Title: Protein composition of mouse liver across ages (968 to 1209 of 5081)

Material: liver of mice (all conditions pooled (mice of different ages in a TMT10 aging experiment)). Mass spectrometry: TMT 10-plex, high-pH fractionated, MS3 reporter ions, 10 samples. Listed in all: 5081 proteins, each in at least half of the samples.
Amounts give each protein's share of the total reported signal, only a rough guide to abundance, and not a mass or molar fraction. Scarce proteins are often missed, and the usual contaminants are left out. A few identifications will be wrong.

Ehd1 (EH domain-containing protein 1): 0.018%; Arpc5 (Actin-related protein 2/3 complex subunit 5): 0.018%; Fmo1 (Flavin-containing monooxygenase 1): 0.018%; Chchd3 (MICOS complex subunit Mic19): 0.018%; Prrc1 (Protein PRRC1): 0.018%; Cfb (Complement factor B): 0.018%; Auh (Methylglutaconyl-CoA hydratase, mitochondrial): 0.018%; Fis1 (Mitochondrial fission 1 protein): 0.018%; Gfm1 (Elongation factor G, mitochondrial): 0.018%; Anxa2 (Annexin A2): 0.018%; Txnl1 (Thioredoxin-like protein 1): 0.018%; Ndufb10 (NADH dehydrogenase [ubiquinone] 1 beta subcomplex subunit 10): 0.018%; Snx2 (Sorting nexin-2): 0.018%; Q5EBG8 (Uncharacterized protein C1orf50 homolog): 0.018%; Eif3d (Eukaryotic translation initiation factor 3 subunit D): 0.018%; Lman2 (Vesicular integral-membrane protein VIP36): 0.018%; Ahsa1 (Activator of 90 kDa heat shock protein ATPase homolog 1): 0.018%; Manf (Mesencephalic astrocyte-derived neurotrophic factor): 0.017%; Pitpnb (Phosphatidylinositol transfer protein beta isoform): 0.017%; Txnrd1 (Thioredoxin reductase 1, cytoplasmic): 0.017%; Rpl8 (Large ribosomal subunit protein uL2): 0.017%; F2 (Prothrombin): 0.017%; Epb41 (Protein 4.1): 0.017%; Cotl1 (Coactosin-like protein): 0.017%; Gfap/Krt8/Krt76/… (Glial fibrillary acidic protein): 0.017%.
Ptgr2 (Prostaglandin reductase 2): 0.017%; Dnm1l (Dynamin-1-like protein): 0.017%; Serpina1e (Alpha-1-antitrypsin 1-5): 0.017%; Clu (Clusterin): 0.017%; Glyctk (Glycerate kinase): 0.017%; Atp5mg (ATP synthase F(0) complex subunit g, mitochondrial): 0.017%; Blvra (Biliverdin reductase A): 0.017%; Cse1l (Exportin-2): 0.017%; Acy1 (Aminoacylase-1): 0.017%; Pitrm1 (Presequence protease, mitochondrial): 0.017%; Cox6b1 (Cytochrome c oxidase subunit 6B1): 0.017%; Hnrnpab (Heterogeneous nuclear ribonucleoprotein A/B): 0.017%; Actr2 (Actin-related protein 2): 0.017%; Macroh2a1/Macroh2a2 (Core histone macro-H2A.1): 0.017%; Dera (Deoxyribose-phosphate aldolase): 0.017%; Atp6v0d1 (V-type proton ATPase subunit d 1): 0.017%; Cyp2c50 (Cytochrome P450 2C50): 0.017%; Gstm5/Gstm1/Gstm2/… (Glutathione S-transferase Mu 5): 0.017%; Psmd14 (26S proteasome non-ATPase regulatory subunit 14): 0.017%; Urah (5-hydroxyisourate hydrolase): 0.017%; Impa1 (Inositol monophosphatase 1): 0.017%; Nsfl1c (NSFL1 cofactor p47): 0.017%; Erp29 (Endoplasmic reticulum resident protein 29): 0.017%; Sec24a (Protein transport protein Sec24A): 0.017%; Naca (Nascent polypeptide-associated complex subunit alpha, muscle-specific form): 0.017%.
Samm50 (Sorting and assembly machinery component 50 homolog): 0.017%; Cyb5b (Cytochrome b5 type B): 0.017%; Usp9x (Ubiquitin carboxyl-terminal hydrolase 9X): 0.017%; Scly (Selenocysteine lyase): 0.017%; Coro1c (Coronin-1C): 0.017%; Slc25a22 (Mitochondrial glutamate carrier 1): 0.017%; Abca6 (ATP-binding cassette sub-family A member 6): 0.017%; Iqgap1 (Ras GTPase-activating-like protein IQGAP1): 0.017%; Eif3g (Eukaryotic translation initiation factor 3 subunit G): 0.017%; Srprb (Signal recognition particle receptor subunit beta): 0.017%; Bag3 (BAG family molecular chaperone regulator 3): 0.016%; Cgn (Cingulin): 0.016%; Capzb (F-actin-capping protein subunit beta): 0.016%; Ndufs8 (NADH dehydrogenase [ubiquinone] iron-sulfur protein 8, mitochondrial): 0.016%; Pnpo (Pyridoxine-5'-phosphate oxidase): 0.016%; Samhd1 (Deoxynucleoside triphosphate triphosphohydrolase SAMHD1): 0.016%; Ssr1 (Translocon-associated protein subunit alpha): 0.016%; Rmdn1 (Regulator of microtubule dynamics protein 1): 0.016%; Ttr (Transthyretin): 0.016%; Elob (Elongin-B): 0.016%; Lgals9 (Galectin-9): 0.016%; Ufl1 (E3 UFM1-protein ligase 1): 0.016%; Coro1b (Coronin-1B): 0.016%; Ptges3 (Prostaglandin E synthase 3): 0.016%; Stoml2 (Stomatin-like protein 2, mitochondrial): 0.016%.
Efhd2 (EF-hand domain-containing protein D2): 0.016%; Cars1 (Cysteine--tRNA ligase, cytoplasmic): 0.016%; Cltb (Clathrin light chain B): 0.016%; Pitpna (Phosphatidylinositol transfer protein alpha isoform): 0.016%; Mogs (Mannosyl-oligosaccharide glucosidase): 0.016%; Gmps (GMP synthase [glutamine-hydrolyzing]): 0.016%; Ugt1a6 (UDP-glucuronosyltransferase 1A6): 0.016%; Fabp5 (Fatty acid-binding protein 5): 0.016%; Surf4 (Surfeit locus protein 4): 0.016%; Nmt2/Nmt1 (Glycylpeptide N-tetradecanoyltransferase 2): 0.016%; Nploc4 (Nuclear protein localization protein 4 homolog): 0.016%; Sec13 (Protein SEC13 homolog): 0.016%; Lonp2 (Lon protease homolog 2, peroxisomal): 0.016%; Hsd3b3 (3 beta-hydroxysteroid dehydrogenase/Delta 5-->4-isomerase type 3): 0.016%; Hsd17b2 (Estradiol 17-beta-dehydrogenase 2): 0.016%; Atp5mj (ATP synthase F(0) complex subunit j, mitochondrial): 0.016%; Serpina1d (Alpha-1-antitrypsin 1-4): 0.016%; Kif5b/Kif5c/Kif5a (Kinesin-1 heavy chain): 0.016%; Nudt7 (Peroxisomal coenzyme A diphosphatase NUDT7): 0.016%; Lgals1 (Galectin-1): 0.016%; Anpep (Aminopeptidase N): 0.015%; Nedd4 (E3 ubiquitin-protein ligase NEDD4): 0.015%; Sf3b3 (Splicing factor 3B subunit 3): 0.015%; Btf3l4 (Transcription factor BTF3 homolog 4): 0.015%; Scrn2 (Secernin-2): 0.015%.
Upf1 (Regulator of nonsense transcripts 1): 0.015%; Hsd17b12 (Very-long-chain 3-oxoacyl-CoA reductase): 0.015%; Agpat2 (1-acyl-sn-glycerol-3-phosphate acyltransferase beta): 0.015%; Fabp2 (Fatty acid-binding protein, intestinal): 0.015%; Rpl15 (Large ribosomal subunit protein eL15): 0.015%; Ttpa (Alpha-tocopherol transfer protein): 0.015%; Nit1 (Deaminated glutathione amidase): 0.015%; Blmh (Bleomycin hydrolase): 0.015%; Clpp (ATP-dependent Clp protease proteolytic subunit, mitochondrial): 0.015%; Prpf19 (Pre-mRNA-processing factor 19): 0.015%; Nat8/Nat8f1/Nat8f2 (N-acetyltransferase 8): 0.015%; Nipsnap1 (Protein NipSnap homolog 1): 0.015%; Cbr4 (3-oxoacyl-[acyl-carrier-protein] reductase): 0.015%; Urad (2-oxo-4-hydroxy-4-carboxy-5-ureidoimidazoline decarboxylase): 0.015%; Gsn (Gelsolin): 0.015%; Naga (Alpha-N-acetylgalactosaminidase): 0.015%; Tmem205 (Transmembrane protein 205): 0.015%; Scrn3 (Secernin-3): 0.015%; Lypla1 (Acyl-protein thioesterase 1): 0.015%; Cyp4f14 (Leukotriene-B4 omega-hydroxylase 3): 0.015%; Mocs1 (Molybdenum cofactor biosynthesis protein 1): 0.015%; Ftl1 (Ferritin light chain 1): 0.015%; Rdh11 (Retinol dehydrogenase 11): 0.015%; Gstm6 (Glutathione S-transferase Mu 6): 0.015%; Timm13 (Mitochondrial import inner membrane translocase subunit Tim13): 0.015%.
Clpx (ATP-dependent clpX-like chaperone, mitochondrial): 0.015%; Cope (Coatomer subunit epsilon): 0.015%; Atp13a1 (Endoplasmic reticulum transmembrane helix translocase): 0.015%; Pnpt1 (Polyribonucleotide nucleotidyltransferase 1, mitochondrial): 0.015%; Psmb1 (Proteasome subunit beta type-1): 0.015%; Igkc (Immunoglobulin kappa constant): 0.015%; Hpgd (15-hydroxyprostaglandin dehydrogenase [NAD(+)]): 0.015%; Fam136a (Protein FAM136A): 0.015%; Sfxn1 (Sideroflexin-1): 0.015%; Hmbs (Porphobilinogen deaminase): 0.015%; Serpinc1 (Antithrombin-III): 0.015%; Man2a1 (Alpha-mannosidase 2): 0.015%; Psma2 (Proteasome subunit alpha type-2): 0.015%; Tmed9 (Transmembrane emp24 domain-containing protein 9): 0.014%; Vps29 (Vacuolar protein sorting-associated protein 29): 0.014%; Gstm7 (Glutathione S-transferase Mu 7): 0.014%; Set (Protein SET): 0.014%; Tmed2 (Transmembrane emp24 domain-containing protein 2): 0.014%; Tardbp (TAR DNA-binding protein 43): 0.014%; Gpd1l (Glycerol-3-phosphate dehydrogenase 1-like protein): 0.014%; Ndufb8 (NADH dehydrogenase [ubiquinone] 1 beta subcomplex subunit 8, mitochondrial): 0.014%; Copz1 (Coatomer subunit zeta-1): 0.014%; Enpep (Glutamyl aminopeptidase): 0.014%; Aldh16a1 (Aldehyde dehydrogenase family 16 member A1): 0.014%; Nsf (Vesicle-fusing ATPase): 0.014%.
Asgr1 (Asialoglycoprotein receptor 1): 0.014%; Ap2b1 (AP-2 complex subunit beta): 0.014%; Itih1 (Inter-alpha-trypsin inhibitor heavy chain H1): 0.014%; Cmas (N-acylneuraminate cytidylyltransferase): 0.014%; Acot4/Acot1/Acot3/… (Peroxisomal succinyl-coenzyme A thioesterase): 0.014%; Psmb3 (Proteasome subunit beta type-3): 0.014%; Stbd1 (Starch-binding domain-containing protein 1): 0.014%; Acot1/Acot2 (Acyl-coenzyme A thioesterase 1): 0.014%; Prkaca/Prkacb (cAMP-dependent protein kinase catalytic subunit alpha): 0.014%; Macf1 (Microtubule-actin cross-linking factor 1, isoforms 1/2/3/4): 0.014%; Eif3h (Eukaryotic translation initiation factor 3 subunit H): 0.014%; Ppif (Peptidyl-prolyl cis-trans isomerase F, mitochondrial): 0.014%; Tmem214 (Transmembrane protein 214): 0.014%; Myo6 (Unconventional myosin-VI): 0.014%; Erc1 (ELKS/Rab6-interacting/CAST family member 1): 0.014%; Hrg (Histidine-rich glycoprotein): 0.014%; Asph (Aspartyl/asparaginyl beta-hydroxylase): 0.014%; Clic4 (Chloride intracellular channel protein 4): 0.014%; Psmb6 (Proteasome subunit beta type-6): 0.014%; Mrc1 (Macrophage mannose receptor 1): 0.014%; Erh (Enhancer of rudimentary homolog): 0.014%; Pals2 (Protein PALS2): 0.014%; Hspa1b (Heat shock 70 kDa protein 1B): 0.014%; Pgls (6-phosphogluconolactonase): 0.014%; Arpc3 (Actin-related protein 2/3 complex subunit 3): 0.014%.
Rpl38 (Large ribosomal subunit protein eL38): 0.014%; Rbp1 (Retinol-binding protein 1): 0.014%; Serpinb6 (Serpin B6): 0.014%; Nfs1 (Cysteine desulfurase): 0.014%; H2-K1 (H-2 class I histocompatibility antigen, K-B alpha chain): 0.014%; Thrap3 (Thyroid hormone receptor-associated protein 3): 0.013%; Pm20d1 (N-fatty-acyl-amino acid synthase/hydrolase PM20D1): 0.013%; Zmpste24 (CAAX prenyl protease 1 homolog): 0.013%; Slc25a12/Slc25a13 (Electrogenic aspartate/glutamate antiporter SLC25A12, mitochondrial): 0.013%; Fahd2a (Oxaloacetate tautomerase Fahd2a, mitochondrial): 0.013%; Arf6 (ADP-ribosylation factor 6): 0.013%; Iyd (Iodotyrosine deiodinase 1): 0.013%; Vat1 (Synaptic vesicle membrane protein VAT-1 homolog): 0.013%; Slc2a2 (Solute carrier family 2, facilitated glucose transporter member 2): 0.013%; Eif3e (Eukaryotic translation initiation factor 3 subunit E): 0.013%; Myo18a (Unconventional myosin-XVIIIa): 0.013%; Cfh (Complement factor H): 0.013%; Ighg2b (Immunoglobulin heavy constant gamma 2B): 0.013%; Parva (Alpha-parvin): 0.013%; Usp14 (Ubiquitin carboxyl-terminal hydrolase 14): 0.013%; Atp1b1 (Sodium/potassium-transporting ATPase subunit beta-1): 0.013%; Gpam (Glycerol-3-phosphate acyltransferase 1, mitochondrial): 0.013%; Hnmt (Histamine N-methyltransferase): 0.013%; Arf5 (ADP-ribosylation factor 5): 0.013%; Fermt2 (Fermitin family homolog 2): 0.013%.
Psmb2 (Proteasome subunit beta type-2): 0.013%; Emc1 (ER membrane protein complex subunit 1): 0.013%; Ndufa6 (NADH dehydrogenase [ubiquinone] 1 alpha subcomplex subunit 6): 0.013%; Rap1b (Ras-related protein Rap-1b): 0.013%; Naxd (ATP-dependent (S)-NAD(P)H-hydrate dehydratase): 0.013%; Spta1 (Spectrin alpha chain, erythrocytic 1): 0.013%; Psmd5 (26S proteasome non-ATPase regulatory subunit 5): 0.013%; Tdo2 (Tryptophan 2,3-dioxygenase): 0.013%; Sh3bgrl (Adapter Sh3bgrl): 0.013%; Hsd17b8 ((3R)-3-hydroxyacyl-CoA dehydrogenase): 0.013%; FAM120A (Constitutive coactivator of PPAR-gamma-like protein 1): 0.013%; Scarb2 (Lysosome membrane protein 2): 0.013%; Hp1bp3 (Heterochromatin protein 1-binding protein 3): 0.013%; Ubr4 (E3 ubiquitin-protein ligase UBR4): 0.013%; Pmpcb (Mitochondrial-processing peptidase subunit beta): 0.013%; Timm8a1 (Mitochondrial import inner membrane translocase subunit Tim8 A): 0.013%; Mtap (S-methyl-5'-thioadenosine phosphorylase): 0.013%; Ak4 (Adenylate kinase 4, mitochondrial): 0.013%; Strap (Serine-threonine kinase receptor-associated protein): 0.013%; Tmem30a (Cell cycle control protein 50A): 0.013%; Rab5c/Rab5a/Rab5b (Ras-related protein Rab-5C): 0.013%; Arpc1b (Actin-related protein 2/3 complex subunit 1B): 0.013%; Lipa (Lysosomal acid lipase/cholesteryl ester hydrolase): 0.013%; Ptpn6 (Tyrosine-protein phosphatase non-receptor type 6): 0.013%; Atl2 (Atlastin-2): 0.013%.
Ctnnd1 (Catenin delta-1): 0.013%; Myo1c (Unconventional myosin-Ic): 0.013%; Erlin2 (Erlin-2): 0.012%; Des/Vim (Desmin): 0.012%; Fbl (rRNA 2'-O-methyltransferase fibrillarin): 0.012%; Ppp1r7 (Protein phosphatase 1 regulatory subunit 7): 0.012%; Ube2i (SUMO-conjugating enzyme UBC9): 0.012%; Ido2 (Indoleamine 2,3-dioxygenase 2): 0.012%; Rpl22 (Large ribosomal subunit protein eL22): 0.012%; Sec11a (Signal peptidase complex catalytic subunit SEC11A): 0.012%; Apool (MICOS complex subunit Mic27): 0.012%; Nsdhl (Sterol-4-alpha-carboxylate 3-dehydrogenase, decarboxylating): 0.012%; Tpd52 (Tumor protein D52): 0.012%; Cpne3/Cpne2 (Copine-3): 0.012%; Hnrnph1/Hnrnpf (Heterogeneous nuclear ribonucleoprotein H): 0.012%; Fam162a (Protein FAM162A): 0.012%; Cisd2 (CDGSH iron-sulfur domain-containing protein 2): 0.012%.